**Mus musculus Hadh Hydroxyacyl-coenzyme A dehydrogenase, mitochondrial [Q61425] (entries 1 to 277 of 554)**

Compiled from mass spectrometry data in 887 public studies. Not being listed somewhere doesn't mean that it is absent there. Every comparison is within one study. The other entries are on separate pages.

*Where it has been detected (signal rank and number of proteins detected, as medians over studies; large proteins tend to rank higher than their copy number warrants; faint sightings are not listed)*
  kidney tubules	no. 22 of 6100 (2 studies, 14 to 30)
  adipose tissue	no. 29 of 6500 (1 study)
  pancreatic islets	no. 30 of 5500 (7 studies, 6 to 100)
  brown adipose tissue	no. 32 of 3800 (12 studies, middle half 23 to 52)
  left ventricle	no. 51 of 4600 (7 studies, 12 to 110)
  cardiomyocytes	no. 30 of 1600 (4 studies, 17 to 61)
  intestinal epithelial cells	no. 66 of 7300 (1 study)
  right ventricle	no. 55 of 4800 (4 studies, 37 to 100)
  large intestine	no. 79 of 7300 (1 study)
  left atrium	no. 70 of 5300 (2 studies, 28 to 110)
  small intestine epithelium	no. 64 of 4200 (2 studies, 20 to 110)
  gonadal adipose tissue	no. 82 of 6400 (1 study)
  kidney	no. 71 of 4600 (29 studies, middle half 57 to 130)
  stomach	no. 96 of 7700 (3 studies, 71 to 270)
  right atrium	no. 84 of 5500 (2 studies, 29 to 140)
  subcutaneous white adipose tissue	no. 96 of 6100 (3 studies, 77 to 130)
  small intestine	no. 93 of 5200 (3 studies, 43 to 230)
  heart	no. 77 of 3300 (39 studies, middle half 52 to 140)
  gonadal white adipocytes	no. 140 of 7600 (1 study)
  heart left ventricle	no. 88 of 2500 (8 studies, middle half 44 to 140)
  skeletal muscle fibers	no. 71 of 1700 (2 studies, 64 to 78)
  hepatoma cells	no. 170 of 8600 (1 study)
  colon enterocytes	no. 74 of 1500 (1 study)
  astrocytes	no. 160 of 6800 (2 studies, 49 to 270)
  hepatocytes	no. 120 of 3900 (5 studies, 55 to 860)
  liver	no. 130 of 4300 (100 studies, middle half 91 to 180)
  kidney glomerulus	no. 190 of 8800 (1 study)
  gastric epithelial cells	no. 140 of 4400 (1 study)
  proximal colon	no. 160 of 5900 (1 study)
  colon crypt stem cells	no. 83 of 1600 (1 study)
  pancreatic beta cells	no. 110 of 2700 (2 studies, 47 to 170)
  aortic root	no. 100 of 2400 (1 study)
  cecum	no. 140 of 4200 (1 study)
  colon absorptive progenitor cells	no. 88 of 1600 (1 study)
  brainstem	no. 130 of 3300 (1 study)
  ovary	no. 200 of 6900 (2 studies)
  Y1 cells	no. 140 of 3400 (1 study)
  muscle-tendon junction	no. 140 of 3400 (1 study)
  thoracic aorta	no. 170 of 4400 (2 studies, 50 to 280)
  epididymal white adipose tissue	no. 180 of 4800 (5 studies, 56 to 320)
  cerebral microvessels	no. 120 of 2300 (1 study)
  soleus muscle	no. 150 of 3500 (8 studies, middle half 100 to 180)
  intestine	no. 200 of 6000 (4 studies, 86 to 300)
  distal colon	no. 200 of 6000 (1 study)
  glomerulus	no. 170 of 4200 (5 studies, 90 to 620)
  heart infarct border zone	no. 150 of 2900 (1 study)
  intestinal organoids	no. 200 of 4600 (3 studies, 49 to 470)
  diaphragm	no. 240 of 6100 (1 study)
  type II pneumocytes	no. 120 of 1600 (1 study)
  visceral adipose tissue	no. 250 of 6300 (2 studies, 160 to 330)
  muscle	no. 180 of 3500 (3 studies, 150 to 190)
  submandibular gland	no. 200 of 3900 (1 study)
  circle of Willis	no. 200 of 4000 (1 study)
  subcutaneous adipose tissue	no. 260 of 6200 (2 studies, 140 to 380)
  kidney (Mus musculus with Mouse kidney parvovirus)	no. 150 of 2100 (1 study)
  intestinal juice	no. 62 of 360 (1 study)
  MIN6 cells	no. 250 of 5600 (2 studies, 140 to 360)
  skeletal muscle	no. 190 of 3000 (18 studies, middle half 150 to 240)
  E0771 cells	no. 270 of 6000 (1 study)
  alveolar type 2 cells	no. 220 of 3700 (1 study)
  rectus femoris muscle	no. 200 of 2700 (1 study)
  brain endothelial cells	no. 210 of 3100 (7 studies, 91 to 420)
  colon epithelial cells	no. 270 of 4700 (5 studies, 32 to 1500)
  cortical thymic epithelial cells	no. 210 of 2900 (1 study)
  reprogrammed hepatocytes	no. 250 of 3800 (1 study)
  primary hepatocytes	no. 290 of 4900 (2 studies, 62 to 520)
  jejunum	no. 280 of 4500 (4 studies, 71 to 890)
  mini-oocytes	no. 320 of 6000 (1 study)
  testis	no. 300 of 5100 (8 studies, middle half 160 to 430)
  midbrain	no. 300 of 5100 (1 study)
  gastrocnemius muscle	no. 200 of 2300 (8 studies, middle half 190 to 230)
  saliva	no. 230 of 2700 (1 study)
  extensor digitorum longus muscle	no. 260 of 3400 (2 studies, 150 to 370)
  colon	no. 280 of 3300 (12 studies, middle half 230 to 340)
  hippocampal neurons	no. 410 of 7300 (2 studies, 330 to 490)
  paw skin	no. 410 of 6900 (2 studies, 340 to 470)
  lung	no. 350 of 5000 (22 studies, middle half 190 to 500)
  back skin	no. 300 of 3600 (1 study)
  middle cerebral artery	no. 170 of 1100 (1 study)
  EpH4 cells	no. 220 of 1800 (1 study)
  cortical cultures (Mus musculus with Human alphaherpesvirus 1)	no. 340 of 4100 (1 study)
  pancreas	no. 280 of 2700 (5 studies, 190 to 700)
  colon secretory progenitor cells	no. 180 of 1100 (1 study)
  colon tuft cells	no. 150 of 830 (1 study)
  lacrimal gland	no. 210 of 1500 (1 study)
  spinal cord stem cell cultures	no. 390 of 4900 (1 study)
  ileum (Mus musculus with Schistosoma mansoni)	no. 180 of 1100 (1 study)
  tibialis anterior muscle	no. 250 of 1900 (4 studies, 180 to 320)
  aorta	no. 300 of 2800 (6 studies, 140 to 520)
  colon epithelium (Mus musculus with Citrobacter rodentium)	no. 460 of 6300 (1 study)
  thymus	no. 520 of 7800 (3 studies, 270 to 1000)
  flexor digitorum brevis muscle	no. 240 of 1700 (1 study)
  triceps brachii muscle	no. 260 of 2000 (1 study)
  C2C12 myotubes	no. 360 of 3700 (4 studies, 150 to 1600)
  cortical cultures	no. 380 of 4200 (1 study)
  quadriceps muscle	no. 330 of 3100 (3 studies, 210 to 570)
  primary myoblasts	no. 430 of 5000 (2 studies, 230 to 620)
  kidney medullary cells	no. 390 of 4200 (1 study)
  dorsal root ganglion	no. 550 of 7900 (3 studies, 430 to 1000)
  kidney cortex	no. 260 of 1800 (1 study)
  Hoxb8-derived macrophages	no. 450 of 5100 (2 studies, 430 to 480)
  cortical astrocytes	no. 400 of 3900 (2 studies, 350 to 440)
  hematopoietic progenitor cells	no. 520 of 6600 (1 study)
  ileum	no. 260 of 1600 (3 studies, 190 to 370)
  Paneth cells (Mus musculus with Salmonella enterica)	no. 440 of 4600 (1 study)
  T cells	no. 510 of 6100 (3 studies, 500 to 1300)
  Paneth cells	no. 460 of 4600 (1 study)
  sciatic nerve	no. 500 of 5500 (6 studies, 440 to 1100)
  tenocytes	no. 540 of 6200 (1 study)
  glomeruli	no. 680 of 9700 (1 study)
  superior mesenteric artery	no. 340 of 2400 (1 study)
  pancreatic epithelial cells	no. 510 of 5400 (1 study)
  granulosa cells	no. 410 of 3200 (1 study)
  pancreatic cancer cells	no. 610 of 7100 (1 study)
  peritoneal mast cells	no. 500 of 4700 (1 study)
  mesangial cells	no. 440 of 3500 (1 study)
  liver-recruited macrophages	no. 510 of 4600 (1 study)
  neuroblastoma tumor	no. 690 of 8200 (2 studies, 650 to 740)
  spinal cord neural stem cells	no. 560 of 5400 (1 study)
  peritoneal macrophages	no. 630 of 6800 (1 study)
  cardiac outflow tract	no. 610 of 6200 (1 study)
  macrophages	no. 570 of 5500 (2 studies, 480 to 660)
  sublingual gland	no. 490 of 3900 (1 study)
  N9 microglia	no. 630 of 6300 (1 study)
  mIMCD-3 cells	no. 570 of 5100 (2 studies, 540 to 600)
  Neuro-2a cells	no. 580 of 5200 (4 studies, 430 to 640)
  lung neutrophils	no. 500 of 3800 (1 study)
  forepaw	no. 480 of 3500 (1 study)
  pelvis	no. 650 of 6100 (1 study)
  lung fibroblasts	no. 700 of 7100 (1 study)
  fetal liver HSPCs	no. 510 of 3800 (1 study)
  IMG microglial cells	no. 750 of 7700 (2 studies, 550 to 950)
  cortico-hippocampal neurons	no. 520 of 3800 (1 study)
  iKras PDAC cells	no. 620 of 5100 (1 study)
  small mesenteric artery	no. 280 of 1100 (1 study)
  embryonic heart ventricle	no. 190 of 500 (1 study)
  blood basophils	no. 530 of 3700 (1 study)
  NIH-3T3 cells	no. 570 of 4300 (9 studies, middle half 380 to 730)
  heart endothelial cells	no. 260 of 820 (1 study)
  back skin dermis	no. 390 of 1900 (1 study)
  retinal progenitor cells	no. 620 of 4700 (1 study)
  Hepa 1-6 cells	no. 700 of 6100 (2 studies, 530 to 880)
  C2C12 cells	no. 700 of 6100 (2 studies, 460 to 950)
  microglia	no. 680 of 5600 (10 studies, middle half 340 to 920)
  colonic mucus	no. 350 of 1500 (1 study)
  forearm bone	no. 730 of 6400 (1 study)
  lens	no. 510 of 3100 (2 studies, 410 to 600)
  anterior presomitic mesoderm	no. 800 of 7500 (1 study)
  MH22a cells	no. 730 of 6300 (1 study)
  sperm	no. 600 of 4200 (3 studies, 530 to 620)
  NSC-34 cells	no. 740 of 6300 (1 study)
  cochlea	no. 330 of 1300 (1 study)
  glomerular endothelial cells	no. 590 of 4000 (1 study)
  forebrain	no. 640 of 4700 (2 studies, 560 to 730)
  Th2 cells	no. 800 of 7200 (2 studies, 730 to 870)
  aortic arch	no. 390 of 1700 (3 studies, 180 to 390)
  small cell lung cancer cells	no. 730 of 5700 (1 study)
  cortical GFP-negative cells	no. 610 of 3900 (2 studies, 530 to 690)
  somites	no. 850 of 7500 (1 study)
  inhibitory forebrain neurons	no. 610 of 3800 (1 study)
  gonadal white adipose tissue	no. 330 of 1000 (1 study)
  femur	no. 800 of 6200 (1 study)
  Hoxb8 progenitor cells	no. 700 of 4800 (1 study)
  LLC cells	no. 750 of 5500 (1 study)
  skin	no. 530 of 2600 (4 studies, 430 to 1200)
  thalamus	no. 970 of 8800 (1 study)
  J774A.1 cells	no. 810 of 5900 (1 study)
  ear dermis	no. 470 of 2000 (1 study)
  urine	no. 480 of 2000 (1 study)
  CD4+ T cells	no. 840 of 6100 (9 studies, middle half 660 to 1000)
  cerebellum	no. 650 of 3600 (11 studies, middle half 440 to 960)
  fibroblasts	no. 870 of 6400 (2 studies, 510 to 1200)
  spleen	no. 910 of 7000 (10 studies, middle half 830 to 1200)
  carotid artery	no. 190 of 300 (1 study)
  feces (microbial community with Mus musculus)	no. 190 of 310 (1 study)
  splenic red pulp macrophages	no. 890 of 6400 (1 study)
  lung endothelial cells	no. 340 of 900 (1 study)
  hippocampal slice culture	no. 480 of 1800 (1 study)
  bEnd.3 cells	no. 830 of 5300 (2 studies, 530 to 1100)
  head	no. 870 of 5800 (1 study)
  marginal zone B cells	no. 800 of 4900 (1 study)
  splenic marginal zone B cells	no. 810 of 4900 (1 study)
  neural progenitor cells	no. 730 of 4000 (2 studies, 620 to 850)
  mast cells	no. 940 of 6600 (1 study)
  blastocyst	no. 750 of 4200 (5 studies, 460 to 1300)
  KP-1 cells	no. 710 of 3600 (1 study)
  blood progenitor cells	no. 1100 of 8300 (1 study)
  NCU10K cells	no. 720 of 3600 (1 study)
  posterior presomitic mesoderm	no. 1000 of 7400 (1 study)
  Renca cells	no. 360 of 920 (1 study)
  LM3 cells	no. 910 of 5800 (1 study)
  bone marrow	no. 950 of 6200 (3 studies, 560 to 1800)
  pluripotent stem cells	no. 1000 of 7000 (1 study)
  prostate	no. 670 of 3100 (2 studies, 460 to 890)
  CGR8 cells	no. 940 of 6000 (1 study)
  naive CD4+ T cells	no. 720 of 3500 (4 studies, 490 to 2200)
  lymph node T cells	no. 1000 of 7000 (1 study)
  lung tumor	no. 870 of 5000 (2 studies, 740 to 1000)
  KPK cells	no. 750 of 3700 (1 study)
  bone marrow-derived dendritic cells (Mus musculus with Murine coronavirus)	no. 630 of 2600 (1 study)
  spinal cord macrophages	no. 1100 of 8400 (1 study)
  gastruloids	no. 890 of 5000 (1 study)
  embryonic cerebral cortex	no. 990 of 6200 (2 studies, 740 to 1200)
  seminal vesicle	no. 300 of 560 (1 study)
  neural stem cells	no. 760 of 3600 (4 studies, 340 to 2400)
  skeletal muscle endothelial cells	no. 360 of 810 (1 study)
  Th17 cells	no. 860 of 4600 (2 studies, 640 to 1100)
  LSK hematopoietic stem and progenitor cells	no. 500 of 1500 (1 study)
  cortex	no. 840 of 4200 (3 studies, 360 to 1100)
  embryonic stem cells	no. 920 of 4900 (26 studies, middle half 740 to 1300)
  RIL-175 cells	no. 570 of 1900 (1 study)
  cultured microglia	no. 1100 of 7000 (1 study)
  AML12 cells	no. 840 of 4100 (3 studies, 670 to 2100)
  activated splenocytes	no. 940 of 5000 (1 study)
  leukemia stem cells	no. 1000 of 6100 (2 studies, 910 to 1200)
  alveolar macrophages	no. 850 of 4000 (1 study)
  activated T cells	no. 640 of 2300 (1 study)
  hypothalamus	no. 840 of 3900 (9 studies, middle half 630 to 1400)
  cornea	no. 450 of 1100 (1 study)
  lymph node fibroblastic reticular cells	no. 720 of 2800 (1 study)
  calvaria	no. 920 of 4600 (1 study)
  liver endothelial cells	no. 880 of 4100 (1 study)
  BMA3.1A7 cells	no. 1000 of 5500 (1 study)
  nucleus pulposus	no. 920 of 4300 (1 study)
  peritoneal exudate cells	no. 990 of 4700 (1 study)
  neural retina	no. 1200 of 6200 (2 studies, 960 to 1400)
  podocytes	no. 1100 of 5500 (2 studies, 800 to 1400)
  preMegE bone marrow progenitors	no. 960 of 4200 (1 study)
  cancer-associated fibroblasts	no. 1100 of 5500 (1 study)
  spinal cord	no. 840 of 3300 (5 studies, 120 to 980)
  B16 cells	no. 1100 of 5600 (1 study)
  bone marrow-derived macrophages	no. 890 of 3600 (13 studies, middle half 680 to 1100)
  skin fibroblasts	no. 1100 of 5400 (1 study)
  GT1-7 cells	no. 910 of 3700 (1 study)
  striatum	no. 1100 of 5100 (9 studies, middle half 1100 to 1400)
  bone marrow inflammatory monocytes	no. 1200 of 6700 (1 study)
  osteoclasts	no. 890 of 3400 (1 study)
  MEF cells	no. 1100 of 5100 (1 study)
  full-grown oocytes	no. 950 of 3800 (2 studies, 790 to 1100)
  RAW264.7 cells	no. 1100 of 5100 (4 studies, 420 to 2400)
  medial prefrontal cortex	no. 760 of 2400 (1 study)
  BV-2 cells	no. 1200 of 6000 (5 studies, 860 to 2200)
  germinal vesicle oocytes	no. 960 of 3800 (2 studies, 850 to 1100)
  blood plasma	no. 600 of 1400 (2 studies, 150 to 1000)
  cortical neurons	no. 1200 of 5500 (7 studies, 620 to 2600)
  preCFU-E bone marrow progenitors	no. 1100 of 4400 (1 study)
  embryo head	no. 1400 of 7400 (1 study)
  pulmonary artery smooth muscle cells	no. 760 of 2200 (1 study)
  B cells	no. 1300 of 6000 (3 studies, 1000 to 1800)
  blood myeloid cells	no. 1300 of 6000 (1 study)
  CD8+ T cells	no. 1300 of 6500 (14 studies, middle half 1200 to 1700)
  embryonic fibroblasts	no. 1200 of 5000 (25 studies, middle half 740 to 1700)
  trachea	no. 590 of 1300 (1 study)
  activated B cells	no. 1500 of 7800 (2 studies, 870 to 2000)
  tendon	no. 900 of 3000 (2 studies, 220 to 1600)
  brain	no. 1100 of 4400 (44 studies, middle half 770 to 1400)
  AML cells	no. 1200 of 5600 (1 study)
  Hoxb8-FL cells	no. 860 of 2600 (1 study)
  neocortex	no. 1200 of 5100 (1 study)
  hippocampus	no. 1100 of 4100 (46 studies, middle half 760 to 1600)
  forebrain excitatory neurons	no. 1200 of 4700 (1 study)
  cortical neurons (Mus musculus with West Nile virus)	no. 1200 of 4800 (1 study)
  spleen B cells	no. 1300 of 5900 (2 studies, 1300 to 1400)
  γδT17 cells	no. 1400 of 6100 (1 study)
  3T3-L1 adipocytes	no. 960 of 3000 (1 study)
  renal proximal tubule cells	no. 800 of 2000 (1 study)
  oocytes	no. 1100 of 3600 (4 studies, 210 to 1200)
  Hoxb8-derived neutrophils	no. 1100 of 3900 (1 study)
  preosteoclasts	no. 1400 of 5600 (1 study)
  oocytes and preimplantation embryos	no. 940 of 2600 (1 study)
  retina	no. 1200 of 4400 (13 studies, middle half 950 to 1600)
  corpus callosum	no. 1300 of 5100 (2 studies, 1300 to 1400)
  CT26 cells	no. 860 of 2100 (1 study)
  suprachiasmatic nucleus	no. 730 of 1500 (1 study)
  mixed forebrain culture	no. 1100 of 3300 (1 study)
  ML-1 cells	no. 1600 of 7000 (1 study)
  cerebrospinal fluid	no. 820 of 1800 (1 study)